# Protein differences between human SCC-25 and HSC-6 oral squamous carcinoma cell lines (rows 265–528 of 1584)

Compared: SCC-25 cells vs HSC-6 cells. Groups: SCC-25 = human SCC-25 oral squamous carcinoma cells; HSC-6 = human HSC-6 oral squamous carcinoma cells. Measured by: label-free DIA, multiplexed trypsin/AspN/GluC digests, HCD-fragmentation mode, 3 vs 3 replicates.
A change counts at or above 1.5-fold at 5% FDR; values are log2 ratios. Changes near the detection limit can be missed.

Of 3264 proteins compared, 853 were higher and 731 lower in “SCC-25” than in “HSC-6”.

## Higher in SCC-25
gene	description	log2_fold_change	consistent_replicates
KRT5	Keratin, type II cytoskeletal 5	+2.8	3/3
DSC3	Desmocollin-3	+2.8	3/3
DHRS1	Dehydrogenase/reductase SDR family member 1	+2.8	3/3
CARM1	Histone-arginine methyltransferase CARM1	+2.8	3/3
OASL	2'-5'-oligoadenylate synthase-like protein	+2.8	3/3
PLEK2	Pleckstrin-2	+2.8	3/3
NAMPT	Nicotinamide phosphoribosyltransferase	+2.7	3/3
CKAP4	Cytoskeleton-associated protein 4	+2.7	3/3
RAC2	Ras-related C3 botulinum toxin substrate 2	+2.7	3/3
SPNS1	Protein spinster homolog 1	+2.7	3/3
MAP1LC3B2/MAP1LC3B	Microtubule-associated protein 1 light chain 3 beta 2	+2.7	3/3
EPPK1	Epiplakin	+2.7	3/3
MACROH2A2	Core histone macro-H2A.2	+2.7	3/3
SOAT1	Sterol O-acyltransferase 1	+2.7	3/3
TP63	Tumor protein 63	+2.6	3/3
APOL2	Apolipoprotein L2	+2.6	3/3
LAMA3	Laminin subunit alpha-3	+2.6	3/3
LAMB1	Laminin subunit beta-1	+2.6	3/3
LRRC8D	Volume-regulated anion channel subunit LRRC8D	+2.6	3/3
MTOR	Serine/threonine-protein kinase mTOR	+2.6	3/3
IFIT1	Antiviral innate immune response effector IFIT1	+2.5	3/3
PTGFRN	Prostaglandin F2 receptor negative regulator	+2.5	3/3
ITGB6	Integrin beta-6	+2.5	3/3
BCAP29	B-cell receptor-associated protein 29	+2.5	3/3
EHD2	EH domain-containing protein 2	+2.5	3/3
IGSF3	Immunoglobulin superfamily member 3	+2.5	3/3
RMND1	Required for meiotic nuclear division protein 1 homolog	+2.5	3/3
CRTAP	Cartilage-associated protein	+2.5	3/3
EFNB1	Ephrin-B1	+2.5	3/3
ERO1A	ERO1-like protein alpha	+2.4	3/3
PANX1	Pannexin-1	+2.4	3/3
NBAS	NBAS subunit of NRZ tethering complex	+2.4	3/3
TP53RK	EKC/KEOPS complex subunit TP53RK	+2.4	3/3
NANS	N-acetylneuraminate-9-phosphate synthase	+2.4	3/3
TGFBI	Transforming growth factor-beta-induced protein ig-h3	+2.4	3/3
CARS1	Cysteine--tRNA ligase, cytoplasmic	+2.4	2/2
NNT	NAD(P) transhydrogenase, mitochondrial	+2.4	3/3
LRRC8C	Volume-regulated anion channel subunit LRRC8C	+2.4	3/3
ACTN1	Alpha-actinin-1	+2.4	3/3
PML	Protein PML	+2.4	3/3
CKMT1A	Creatine kinase U-type, mitochondrial	+2.3	3/3
SAE1	SUMO-activating enzyme subunit 1	+2.3	3/3
DHCR7	7-dehydrocholesterol reductase	+2.3	3/3
GNAI1	Guanine nucleotide-binding protein G(i) subunit alpha-1	+2.3	3/3
DHRS7B	Dehydrogenase/reductase SDR family member 7B	+2.3	3/3
APP	Amyloid-beta precursor protein	+2.3	3/3
PRDX5	Peroxiredoxin-5, mitochondrial	+2.3	3/3
TTLL12	Tubulin--tyrosine ligase-like protein 12	+2.3	3/3
PLD3	5'-3' exonuclease PLD3	+2.3	3/3
ABHD11	sn-1-specific diacylglycerol lipase ABHD11	+2.3	3/3
ERLIN2	Erlin-2	+2.3	3/3
RECQL	ATP-dependent DNA helicase Q1	+2.3	3/3
MPC1	Mitochondrial pyruvate carrier 1	+2.3	3/3
SVIL	Supervillin	+2.2	3/3
DAPK3	Death-associated protein kinase 3	+2.2	3/3
ANP32B	Acidic leucine-rich nuclear phosphoprotein 32 family member B	+2.2	3/3
SUPV3L1	ATP-dependent RNA helicase SUPV3L1, mitochondrial	+2.2	3/3
IFITM1	Interferon-induced transmembrane protein 1	+2.2	3/3
UBA1	Ubiquitin-like modifier-activating enzyme 1	+2.2	3/3
TRIR	Telomerase RNA component interacting RNase	+2.2	3/3
IFI16	Gamma-interferon-inducible protein 16	+2.2	3/3
DR1	Protein Dr1	+2.2	3/3
ITGB1	Integrin beta-1	+2.2	3/3
UBA2	SUMO-activating enzyme subunit 2	+2.2	3/3
MTFP1	Mitochondrial fission process protein 1	+2.2	3/3
POR	NADPH--cytochrome P450 reductase	+2.2	3/3
LAMB3	Laminin subunit beta-3	+2.2	3/3
GPNMB	Transmembrane glycoprotein NMB	+2.2	3/3
NUDT5	ADP-sugar pyrophosphatase	+2.2	3/3
CD151	CD151 antigen	+2.2	3/3
ALDH4A1	Delta-1-pyrroline-5-carboxylate dehydrogenase, mitochondrial	+2.2	3/3
ENDOD1	Endonuclease domain-containing 1 protein	+2.2	3/3
DHRS4	Dehydrogenase/reductase SDR family member 4	+2.1	3/3
CBR1	Carbonyl reductase [NADPH] 1	+2.1	3/3
LAMTOR1	Ragulator complex protein LAMTOR1	+2.1	3/3
GTF2B	Transcription initiation factor IIB	+2.1	3/3
SP100	Nuclear autoantigen Sp-100	+2.1	3/3
DCUN1D1	DCN1-like protein 1	+2.1	3/3
MYO1D	Unconventional myosin-Id	+2.1	3/3
ABCD3	ATP-binding cassette sub-family D member 3	+2.1	3/3
SGPL1	Sphingosine-1-phosphate lyase 1	+2.1	3/3
SUB1	Activated RNA polymerase II transcriptional coactivator p15	+2.1	3/3
LRRC8A	Volume-regulated anion channel subunit LRRC8A	+2.1	3/3
NUCB1	Nucleobindin-1	+2.1	3/3
OAS3	2'-5'-oligoadenylate synthase 3	+2.1	3/3
LMAN1	Protein ERGIC-53	+2.1	3/3
ACOT9	Acyl-coenzyme A thioesterase 9, mitochondrial	+2.0	3/3
H1-1	Histone H1.1	+2.0	3/3
SLC30A7	Zinc transporter 7	+2.0	3/3
PPP1R14B	Protein phosphatase 1 regulatory subunit 14B	+2.0	3/3
SLC25A24	Mitochondrial adenyl nucleotide antiporter SLC25A24	+2.0	3/3
HGS	Hepatocyte growth factor-regulated tyrosine kinase substrate	+2.0	3/3
MGAT1	Alpha-1,3-mannosyl-glycoprotein 2-beta-N-acetylglucosaminyltransferase	+2.0	3/3
DGLUCY	D-glutamate cyclase, mitochondrial	+2.0	3/3
ODR4	Protein odr-4 homolog	+2.0	3/3
MGAT2	Alpha-1,6-mannosyl-glycoprotein 2-beta-N-acetylglucosaminyltransferase	+2.0	3/3
TSPAN13	Tetraspanin-13	+2.0	3/3
ATL3	Atlastin-3	+2.0	3/3
ACTN4	Alpha-actinin-4	+2.0	3/3
HK1	Hexokinase-1	+2.0	3/3
ASCC3	Activating signal cointegrator 1 complex subunit 3	+2.0	3/3
LAMC2	Laminin subunit gamma-2	+2.0	3/3
ERCC6	Chimeric ERCC6-PGBD3 protein	+2.0	3/3
DCPS	m7GpppX diphosphatase	+2.0	3/3
RSRC2	Arginine/serine-rich coiled-coil protein 2	+2.0	3/3
SDC1	Syndecan-1	+2.0	3/3
NKAP	NF-kappa-B-activating protein	+2.0	2/2
PKP1	Plakophilin-1	+2.0	3/3
CUL2	Cullin-2	+1.9	3/3
POGLUT3	Protein O-glucosyltransferase 3	+1.9	3/3
HEATR3	HEAT repeat-containing protein 3	+1.9	3/3
MYO18A	Unconventional myosin-XVIIIa	+1.9	3/3
TMX3	Protein disulfide-isomerase TMX3	+1.9	3/3
P4HA2	Prolyl 4-hydroxylase subunit alpha-2	+1.9	3/3
SYPL1	Synaptophysin-like protein 1	+1.9	3/3
TOR1B	Torsin-1B	+1.9	3/3
SEC23A	Protein transport protein Sec23A	+1.9	3/3
SEPHS1	Selenide, water dikinase 1	+1.9	3/3
PAPSS1	Bifunctional 3'-phosphoadenosine 5'-phosphosulfate synthase 1	+1.9	3/3
ANXA4	Annexin A4	+1.9	3/3
UCK2	Uridine-cytidine kinase 2	+1.9	3/3
BAX	Apoptosis regulator BAX	+1.9	3/3

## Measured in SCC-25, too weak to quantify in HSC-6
symbol	protein	replicates_detected
GALNT1	Polypeptide N-acetylgalactosaminyltransferase 1	3/3
NMNAT1	Nicotinamide/nicotinic acid mononucleotide adenylyltransferase 1	3/3
STX10	Syntaxin-10	3/3
RPUSD2	Pseudouridylate synthase RPUSD2	3/3
RPP38	Ribonuclease P protein subunit p38	3/3
GLMP	Glycosylated lysosomal membrane protein	3/3
SEC22A	Vesicle-trafficking protein SEC22a	3/3
CFDP1	Craniofacial development protein 1	3/3
CA2	Carbonic anhydrase 2	3/3
HOMEZ	Homeobox and leucine zipper protein Homez	3/3
PHLDB2	Pleckstrin homology-like domain family B member 2	3/3
MIA2	Melanoma inhibitory activity protein 2	3/3
TACC1	Transforming acidic coiled-coil-containing protein 1	3/3
ACSF3	Malonate--CoA ligase ACSF3, mitochondrial	3/3
COL4A1	Collagen alpha-1(IV) chain	3/3
HLA-E	HLA class I histocompatibility antigen, alpha chain E	3/3
ITGB5	Integrin beta-5	3/3
TRIM22	E3 ubiquitin-protein ligase TRIM22	3/3
SEC16A	Protein transport protein Sec16A	3/3

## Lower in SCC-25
symbol	description	log2_fold_change	consistent_replicates
CCDC59	Thyroid transcription factor 1-associated protein 26	-1.9	3/3
UBXN1	UBX domain-containing protein 1	-1.9	3/3
TMED3	Transmembrane emp24 domain-containing protein 3	-1.9	3/3
FSTL1	Follistatin-related protein 1	-1.9	3/3
SNX1	Sorting nexin-1	-1.8	3/3
DIABLO	Diablo IAP-binding mitochondrial protein	-1.8	3/3
IDH1	Isocitrate dehydrogenase [NADP] cytoplasmic	-1.8	3/3
LYPLA1	Acyl-protein thioesterase 1	-1.8	3/3
TTC1	Tetratricopeptide repeat protein 1	-1.8	3/3
HIGD2A	HIG1 domain family member 2A, mitochondrial	-1.8	3/3
TIPRL	TIP41-like protein	-1.8	3/3
UBR7	Putative E3 ubiquitin-protein ligase UBR7	-1.8	3/3
HIGD1A	HIG1 domain family member 1A, mitochondrial	-1.8	3/3
MYH10	Myosin-10	-1.8	3/3
GART	Trifunctional purine biosynthetic protein adenosine-3	-1.8	3/3
LONP1	Lon protease homolog, mitochondrial	-1.7	3/3
HMGA1	High mobility group protein HMG-I/HMG-Y	-1.7	3/3
ZNF385A	Zinc finger protein 385A	-1.7	3/3
KRT13	Keratin, type I cytoskeletal 13	-1.7	3/3
KIAA1671	Uncharacterized protein KIAA1671	-1.7	3/3
MPHOSPH8	M-phase phosphoprotein 8	-1.7	3/3
STOM	Stomatin	-1.7	2/2
GRHL2	Grainyhead-like protein 2 homolog	-1.7	3/3
ROMO1	Reactive oxygen species modulator 1	-1.7	3/3
BRD2	Bromodomain-containing protein 2	-1.7	3/3
COIL	Coilin	-1.7	3/3
CPT2	Carnitine O-palmitoyltransferase 2, mitochondrial	-1.7	3/3
SMARCD2	SWI/SNF-related matrix-associated actin-dependent regulator of chromatin subfamily D member 2	-1.7	3/3
CAD	Multifunctional protein CAD	-1.7	3/3
NAP1L1	Nucleosome assembly protein 1-like 1	-1.7	3/3
SLC25A32	Solute carrier family 25 member 32	-1.7	3/3
PRPS1	Ribose-phosphate pyrophosphokinase 1	-1.7	3/3
WDR33	pre-mRNA 3' end processing protein WDR33	-1.6	3/3
NIBAN2	Protein Niban 2	-1.6	3/3
RFC1	Replication factor C subunit 1	-1.6	3/3
UNC45A	Protein unc-45 homolog A	-1.6	3/3
ESRP1	Epithelial splicing regulatory protein 1	-1.6	3/3
KLF5	Krueppel-like factor 5	-1.6	3/3
KIF23	Kinesin-like protein KIF23	-1.6	3/3
ZBTB7A	Zinc finger and BTB domain-containing protein 7A	-1.6	3/3
PHF3	PHD finger protein 3	-1.6	3/3
IMPDH2	Inosine-5'-monophosphate dehydrogenase 2	-1.6	3/3
DHX30	ATP-dependent RNA helicase DHX30	-1.6	3/3
GHITM	Growth hormone-inducible transmembrane protein	-1.6	3/3
APOOL	MICOS complex subunit MIC27	-1.6	2/2
PBRM1	Protein polybromo-1	-1.6	2/2
PAK1IP1	p21-activated protein kinase-interacting protein 1	-1.6	3/3
BRD4	Bromodomain-containing protein 4	-1.6	3/3
PRKAR2A	cAMP-dependent protein kinase type II-alpha regulatory subunit	-1.6	3/3
BAG6	Large proline-rich protein BAG6	-1.6	3/3
CHCHD2	Coiled-coil-helix-coiled-coil-helix domain-containing protein 2	-1.6	3/3
HELLS	Lymphoid-specific helicase	-1.6	3/3
ZNRD2	Protein ZNRD2	-1.5	3/3
MED4	Mediator of RNA polymerase II transcription subunit 4	-1.5	3/3
RAD50	DNA repair protein RAD50	-1.5	3/3
OLA1	Obg-like ATPase 1	-1.5	3/3
EPN2	Epsin-2	-1.5	2/2
OLR1	Oxidized low-density lipoprotein receptor 1	-1.5	3/3
DBI	Acyl-CoA-binding protein	-1.5	3/3
RBBP4	Histone-binding protein RBBP4	-1.5	3/3
HGH1	Protein HGH1 homolog	-1.5	3/3
NME1	Nucleoside diphosphate kinase A	-1.5	3/3
TPX2	Targeting protein for Xklp2	-1.5	3/3
SPINT1	Kunitz-type protease inhibitor 1	-1.5	3/3
PSAT1	Phosphoserine aminotransferase	-1.5	3/3
TOP2A	DNA topoisomerase 2-alpha	-1.5	3/3
TIMM8B	Mitochondrial import inner membrane translocase subunit Tim8 B	-1.5	3/3
PEBP1	Phosphatidylethanolamine-binding protein 1	-1.5	3/3
TPP2	Tripeptidyl-peptidase 2	-1.5	3/3
TM9SF4	Transmembrane 9 superfamily member 4	-1.5	3/3
NFU1	NFU1 iron-sulfur cluster scaffold homolog, mitochondrial	-1.5	3/3
CXADR	Coxsackievirus and adenovirus receptor	-1.5	3/3
RACGAP1	Rac GTPase-activating protein 1	-1.5	3/3
TP53BP1	TP53-binding protein 1	-1.5	3/3
CTSA	Lysosomal protective protein	-1.5	3/3
EPRS1	Bifunctional glutamate/proline--tRNA ligase	-1.5	3/3
EEF1A2	Elongation factor 1-alpha 2	-1.5	3/3
EHMT2	Histone-lysine N-methyltransferase EHMT2	-1.5	3/3
AHCY	Adenosylhomocysteinase	-1.5	3/3
TFAP2C	Transcription factor AP-2 gamma	-1.4	3/3
PBDC1	Protein PBDC1	-1.4	3/3
DECR1	2,4-dienoyl-CoA reductase [(3E)-enoyl-CoA-producing], mitochondrial	-1.4	3/3
NCAPD2	Condensin complex subunit 1	-1.4	3/3
RAI1	Retinoic acid-induced protein 1	-1.4	3/3
DTYMK	Thymidylate kinase	-1.4	3/3
MAN2B1	Lysosomal alpha-mannosidase	-1.4	3/3
POLR1D	DNA-directed RNA polymerases I and III subunit RPAC2	-1.4	3/3
MOB4	MOB-like protein phocein	-1.4	3/3
SERF2	Small EDRK-rich factor 2	-1.4	3/3
SDC4	Syndecan-4	-1.4	3/3
CROCC	Rootletin	-1.4	3/3
PDCD6IP	Programmed cell death 6-interacting protein	-1.4	3/3
SPTBN2	Spectrin beta chain, non-erythrocytic 2	-1.4	3/3
MCTS1	Malignant T-cell-amplified sequence 1	-1.4	3/3
WARS2	Tryptophan--tRNA ligase, mitochondrial	-1.4	3/3
S100A14	Protein S100-A14	-1.4	3/3
SON	Protein SON	-1.4	3/3
ADNP	Activity-dependent neuroprotector homeobox protein	-1.4	3/3
PPP6C	Serine/threonine-protein phosphatase 6 catalytic subunit	-1.4	3/3
KPNA2	Importin subunit alpha-1	-1.4	3/3
TFB1M	Dimethyladenosine transferase 1, mitochondrial	-1.4	3/3
CNN2	Calponin-2	-1.4	3/3
PRPF6	Pre-mRNA-processing factor 6	-1.4	3/3
SLC25A1	Tricarboxylate transport protein, mitochondrial	-1.4	3/3
AATF	Protein AATF	-1.4	3/3
DBNL	Drebrin-like protein	-1.4	3/3
CCDC124	Coiled-coil domain-containing protein 124	-1.4	3/3
DHX37	Probable ATP-dependent RNA helicase DHX37	-1.4	2/2
RNASET2	Ribonuclease T2	-1.4	3/3
TIGAR	Fructose-2,6-bisphosphatase TIGAR	-1.4	3/3
CHCHD6	MICOS complex subunit MIC25	-1.4	3/3
EEF2	Elongation factor 2	-1.4	3/3
RIF1	Telomere-associated protein RIF1	-1.3	3/3
LYAR	Cell growth-regulating nucleolar protein	-1.3	3/3
VAMP7	Vesicle-associated membrane protein 7	-1.3	2/2
MDC1	Mediator of DNA damage checkpoint protein 1	-1.3	3/3
LAP3	Cytosol aminopeptidase	-1.3	3/3
ASS1	Argininosuccinate synthase	-1.3	3/3
SP1	Transcription factor Sp1	-1.3	3/3
MPG	DNA-3-methyladenine glycosylase	-1.3	3/3
QARS1	Glutamine--tRNA ligase	-1.3	3/3
GRPEL1	GrpE protein homolog 1, mitochondrial	-1.3	3/3

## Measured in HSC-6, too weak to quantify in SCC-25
gene	protein_name	replicates_detected
CTAGE1	cTAGE family member 2	3/3